# OPG102 (Cap-specific mRNA (nucleoside-2'-O-)-methyltransferase), Vaccinia virus

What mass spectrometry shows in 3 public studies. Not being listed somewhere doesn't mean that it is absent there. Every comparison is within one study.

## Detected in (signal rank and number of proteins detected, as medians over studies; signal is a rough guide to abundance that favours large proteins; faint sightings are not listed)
• THP-1 macrophages (Homo sapiens with Vaccinia virus)	#1200 of 7200 (1 study)
• HFFF-TERT fibroblasts (Homo sapiens with Vaccinia virus)	#1300 of 6500 (2 studies, 1100 to 1500)

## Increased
• human HFFF-TERT fibroblasts | vaccinia virus 4 h vs 18 h mock | 4.4× (n=3)
• human HFFF-TERT fibroblasts | vaccinia virus 6 h vs 18 h mock | 9.9× (n=3)
• human HFFF-TERT fibroblasts | vaccinia virus 8 h vs 18 h mock | 14× (n=3)
• human HFFF-TERT fibroblasts | vaccinia virus 12 h vs 18 h mock | 22× (n=3); this study has 3 more such comparisons
• human HFFF-TERT telomerase-immortalised foreskin fibroblasts | MVA infection (2 h) vs mock-infected | 3.8× (n=2)
• human HFFF-TERT telomerase-immortalised foreskin fibroblasts | MVA infection (4 h) vs mock-infected | 5.7× (n=2)
• human HFFF-TERT telomerase-immortalised foreskin fibroblasts | MVA infection (8 h) vs mock-infected | 6× (n=2)
• human HFFF-TERT telomerase-immortalised foreskin fibroblasts | MVA infection (12 h) vs mock-infected | 6.3× (n=2); this study has 2 more such comparisons
• human PANC-1 pancreatic carcinoma cells | vvDD-IL15 vaccinia virus infection vs mock | 4.8× (n=4)
• human PANC-1 pancreatic carcinoma cells | vvDD-IL2 vaccinia virus infection vs mock | 3.6× (n=4)
• PMA-differentiated human THP-1 macrophages | MVA infection (4 h) vs mock-infected (4 h) | 92× (n=2)
• PMA-differentiated human THP-1 macrophages | MVA infection (12 h) vs mock-infected (12 h) | 170× (n=2)
• PMA-differentiated human THP-1 macrophages | MVA infection with cytosine arabinoside (12 h) vs mock-infected (12 h) | 150× (n=2)
• PMA-differentiated human THP-1 macrophages | heat-inactivated MVA (12 h) vs mock-infected (12 h) | 17× (n=2)

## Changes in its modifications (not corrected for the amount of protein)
• S300 phosphorylation (P07617): human PANC-1 pancreatic carcinoma cells | vvDD-IL2 vaccinia virus infection vs mock | 1.4× higher (n=4)
• S314 phosphorylation (P07617): human PANC-1 pancreatic carcinoma cells | vvDD-IL2 vaccinia virus infection vs mock | 4.2× higher (n=4)
• S318 phosphorylation (P07617): human PANC-1 pancreatic carcinoma cells | vvDD-IL2 vaccinia virus infection vs mock | 6.1× higher (n=4)
• S320 phosphorylation (P07617): human PANC-1 pancreatic carcinoma cells | vvDD-IL2 vaccinia virus infection vs mock | 3.5× higher (n=4)